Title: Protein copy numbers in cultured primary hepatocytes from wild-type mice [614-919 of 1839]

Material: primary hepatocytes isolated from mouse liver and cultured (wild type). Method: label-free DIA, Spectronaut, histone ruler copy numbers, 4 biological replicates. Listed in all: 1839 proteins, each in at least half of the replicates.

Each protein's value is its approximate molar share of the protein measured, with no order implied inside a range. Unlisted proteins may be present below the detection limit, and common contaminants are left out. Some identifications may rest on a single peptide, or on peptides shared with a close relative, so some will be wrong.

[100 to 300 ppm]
gene	accession
Abhd11	Q8K4F5
Acad10	Q8K370
Acot12	Q9DBK0
Atad1	Q9D5T0
Atl3	Q91YH5
Atp6v1a	P50516
Auh	Q9JLZ3
Bnip1	Q6QD59
Cmas	Q99KK2
Coa7	Q921H9
Cope	O89079
Copg1	Q9QZE5
Coq7	P97478
Coro1b	Q9WUM3
Csde1	Q91W50
Cttn	Q60598
Ddb1	Q3U1J4
Dhx15	O35286
Dhx9	O70133
Dnm1l	Q8K1M6
Dpm1	O70152
Eif3c	Q8R1B4
Eif3d	O70194
Entpd5	Q9WUZ9
Gar1	Q9CY66
Gpd1l	Q3ULJ0
Gspt1	Q8R050
Hars1	Q61035
Hsph1	Q61699
Iars2	Q8BIJ6
Idi1	P58044
Kars1	Q99MN1
Lars1	Q8BMJ2
Mavs	Q8VCF0
Mcts1	Q9DB27
Mrpl13	Q9D1P0
Mrpl23	O35972
Mrpl41	Q9CQN7
Mrps23	Q8VE22
Mrps34	Q9JIK9
Mtco1	P00397
Mthfd1l	Q3V3R1
Mthfs	Q9D110
Mtnd1	P03888
Ndufa1	O35683
Nfs1	Q9Z1J3
Nfu1	Q9QZ23
Nomo1	Q6GQT9
Npepl1	Q6NSR8
Pdhx	Q8BKZ9
Pex11a	Q9Z211
Picalm	Q7M6Y3
Plec	Q9QXS1
Poldip2	Q91VA6
Preb	Q9WUQ2
Psmd5	Q8BJY1
Ptgr2	Q8VDQ1
Ptp4a1	Q63739
Rab21	P35282
Rab5c	P35278
Rabl3	Q9D4V7
Rbbp9	O88851
Rexo2	Q9D8S4
Rsl1d1	Q8BVY0
Rtn4ip1	Q924D0
Ruvbl2	Q9WTM5
Sec31a	Q3UPL0
Sec63	Q8VHE0
Sgpl1	Q8R0X7
Slc25a42	Q8R0Y8
Srp72	Srp72
Ssbp1	Q9CYR0
Tsfm	Q9CZR8
Tsn	Q62348
Tubb4a	Q9D6F9
U2af2	P26369
Vps35	Q9EQH3
Xylb	Q3TNA1
Zyx	Q62523

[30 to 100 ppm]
gene name	accession
A1cf	Q5YD48
Abcb7	Q61102
Acaca	Q5SWU9
Acp6	Q8BP40
Adrm1	Q9JKV1
Adsl	P54822
Adss2	P46664
Afg3l2	Q8JZQ2
Aimp2	Q8R010
Ap2a1	P17426
Apeh	Q8R146
Api5	O35841
Apip	Q9WVQ5
Apmap	Q9D7N9
Apoa4	P06728
Arfgap2	Q99K28
Arl8b	Q9CQW2
Atl2	Q6PA06
Atp6v0c	P63082
Blmh	Q8R016
Blvra	Q9CY64
Caprin1	Q60865
Cdipt	Q8VDP6
Cdk6	Q64261
Ces1e	Q64176
Ces2c	Q91WG0
Chp1	P61022
Cldn3	Q9Z0G9
Cluh	Q5SW19
Commd3	Q63829
Cops2	P61202
Cops4	O88544
Cops6	O88545
Cops7a	Q9CZ04
Coq3	Q8BMS4
Coq6	Q8R1S0
Cox20	Q9D7J4
Creg1	O88668
Crip2	Q9DCT8
Cse1l	Q9ERK4
Csnk2a1	Q60737
Csnk2b	P67871
Cyp8b1	O88962
Dap3	Q9ER88
Dcakd	Q8BHC4
Ddx19a	Q61655
Derl1	Q99J56
Dhrs7b	Q99J47
Dnajc19	Q9CQV7
Dpp3	Q99KK7
Drg1	P32233
Drg2	Q9QXB9
Ehd3	Q9QXY6
Eif1ax	Q8BMJ3
Eif4g2	Q62448
Emc1	Q8C7X2
Emc2	Q9CRD2
Emc3	Q99KI3
Emc6	Q9CQW0
Emc7	Q9EP72
Enpep	P16406
Erlin2	Q8BFZ9
Ewsr1	Q61545
F11r	O88792
Fbxo22	Q78JE5
G3bp2	P97379
Gale	Q8R059
Gart	Q64737
Gcn1	E9PVA8
Gdi1	P50396
Get3	O54984
Gfm1	Q8K0D5
Gfpt1	P47856
Ghitm	Q91VC9
Gmppb	Q8BTZ7
Gmps	Q3THK7
Gna11	P21278
Gnai3	Q9DC51
Gpam	Q61586
Gstm6	O35660
H2ac21	Q64522
Hdhd2	Q3UGR5
Hmox2	O70252
Hnrnpa3	Q8BG05
Hnrnpr	Hnrnpr
Hnrnpul2	Q00PI9
Hspa1b/Hspa1a	P17879
Hykk	Q5U5V2
Hypk	Q9CR41
Ido2	Q8R0V5
Ipo5	Q8BKC5
Iqgap1	Q9JKF1
Isoc1	Q91V64
Khsrp	Q3U0V1
Krtcap2	Q5RL79
Lamp1	P11438
Lonp2	Q9DBN5
Lpcat3	Q91V01
Lsm12	Q9D0R8
Lsm2	O35900
Lyplal1	Q3UFF7
Magoh/Magohb	P61327
Magt1	Q9CQY5
Maoa	Q64133
Mapre3	Q6PER3
Marchf5	Q3KNM2
Metap2	O08663
Mmaa	Q8C7H1
Mmab	Q9D273
Mrpl11	Q9CQF0
Mrpl17	Q9D8P4
Mrpl19	Q9D338
Mrpl21	Q9D1N9
Mrpl22	Q8BU88
Mrpl24	Q9CQ06
Mrpl37	Q921S7
Mrpl4	Q9DCU6
Mrpl43	Q99N89
Mrpl45	Q9D0Q7
Mrpl46	Q9EQI8
Mrpl47	Q8K2Y7
Mrpl50	Q8VDT9
Mrpl55	Q9CZ83
Mrpl9	Q99N94
Mrps16	Q9CPX7
Mrps17	Q9CQE3
Mrps21	P58059
Mrps22	Q9CXW2
Mrps26	Q80ZS3
Mrps27	Q8BK72
Mrps28	Q9CY16
Mrps30	Q9D0G0
Mrps5	Q99N87
Mrps6	P58064
Mrps7	Q80X85
Mrps9	Q9D7N3
Mrrf	Q9D6S7
Mtnd4	P03911
Nap1l1	P28656
Ncln	Q8VCM8
Ndufaf1	Q9CWX2
Ndufaf3	Q9JKL4
Ndufaf4	Q9D1H6
Nedd4	P46935
Nif3l1	Q9EQ80
Nmt1	O70310
Nop10	Q9CQS2
Nop2	Q922K7
Nploc4	P60670
Nudt12	Q9DCN1
Nudt5	Q9JKX6
Opa1	P58281
Oplah	Q8K010
Pabpn1	Q8CCS6
Pam16	Q9CQV1
Pex16	Q91XC9
Pfkl	P12382
Ppcs	Q8VDG5
Ppox	P51175
Prkar2a	P12367
Prpf19	Q99KP6
Ptcd3	Q14C51
Ptges2	Q8BWM0
Ptpmt1	Q66GT5
Puf60	Q3UEB3
Qars1	Q8BML9
Rap1a	P62835
Rbm8a	Q9CWZ3
Retsat	Q64FW2
Rnpep	Q8VCT3
Rpl22l1	Q9D7S7
Sar1a	P36536
Scarb2	O35114
Sdf2l1	Q9ESP1
Sec23b	Q9D662
Sec24a	Q3U2P1
Selenot	P62342
Septin11	Q8C1B7
Septin9	Q80UG5
Sigmar1	O55242
Slc16a1	P53986
Slc25a12	Q8BH59
Slc37a4	Slc37a4
Slc3a2	P10852
Slco1b2	Q9JJL3
Snrnp70	Q62376
Snx12	O70493
Snx2	Q9CWK8
Snx5	Q9D8U8
Soat2	O88908
Sptbn1	Q62261
Sqstm1	Q64337
Srp14	P16254
Srp54	P14576
Srp68	Q8BMA6
Srp9	P49962
Srsf5	O35326
Sts	P50427
Sugct	Q7TNE1
Sumo1	P63166
Tbcb	Q9D1E6
Tcea1	P10711
Them4	Q3UUI3
Thnsl2	Q80W22
Timm10	P62073
Timm17b	Q9Z0V7
Timm23	Q9WTQ8
Timm50	Q9D880
Tmem109	Q3UBX0
Tmem11	Q8BK08
Tmem135	Q9CYV5
Tra2b	P62996
Tram1	Q91V04
Trmt112	Q9DCG9
Tsta3	Tsta3
Tubb3	Q9ERD7
Txndc12	Q9CQU0
Ubqln1	Q8R317
Uchl3	Q9JKB1
Uchl5	Q9WUP7
Ufc1	Q9CR09
Uggt1	Q6P5E4
Usp5	P56399
Vkorc1l1	Q6TEK5
Xdh	Q00519
Yars2	Q8BYL4
Zmpste24	Q80W54